# Sus scrofa PELO Protein pelota homolog [F2Z5N9]

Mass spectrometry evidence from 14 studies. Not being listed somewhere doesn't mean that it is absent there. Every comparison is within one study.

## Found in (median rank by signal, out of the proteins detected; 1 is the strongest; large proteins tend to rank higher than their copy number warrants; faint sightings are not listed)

pancreas  rank 1800 of 6500 (2 studies, 1600 to 2100)
skeletal muscle  rank 1300 of 3000 (1 study)
caudate nucleus  rank 2100 of 5100 (1 study)
pancreatic ductal organoids  rank 2700 of 8300 (1 study)
granulosa cells  rank 1900 of 3700 (2 studies, 1600 to 2100)
cecum  rank 1800 of 3500 (1 study)
liver  rank 2400 of 5600 (1 study)
proximal colon  rank 2000 of 3500 (1 study)
peripheral blood mononuclear cells  rank 1900 of 2800 (1 study)
anterior pituitary cells  rank 3000 of 6400 (1 study)
duodenum  rank 2200 of 3500 (1 study)
endometrium  rank 2800 of 5100 (1 study)
left atrium  rank 2800 of 5200 (1 study)
left ventricle  rank 2800 of 5000 (1 study)
right ventricle  rank 3100 of 5000 (1 study)
right atrium  rank 3200 of 5200 (1 study)
longissimus dorsi muscle  rank 3100 of 5100 (1 study)

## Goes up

longissimus dorsi muscle of large-body Lijiang pigs | 6 months vs 0 months old, large-body Lijiang pigs | 1.8× (n=3)
longissimus dorsi muscle of small-body Lijiang pigs | 6 months vs 0 months old, small-body Lijiang pigs | 1.8× (n=3)